**Streptococcus pneumoniae SP_1804 – general stress protein 24**

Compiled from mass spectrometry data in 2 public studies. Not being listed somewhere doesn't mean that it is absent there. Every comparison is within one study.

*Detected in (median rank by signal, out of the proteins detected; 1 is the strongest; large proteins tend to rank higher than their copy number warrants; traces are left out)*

cultured cells: rank 12 of 1100 (2 studies, 10 to 13)

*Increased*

in vivo-mimicking metal medium (IVM-CDM) vs standard CDM, in Streptococcus pneumoniae strain BHN100 cultured to exponential phase: 1.7× (n=3)
in vivo-mimicking metal medium (IVM-CDM) vs standard CDM, in Streptococcus pneumoniae strain BHN418 cultured to exponential phase: 1.6× (n=3)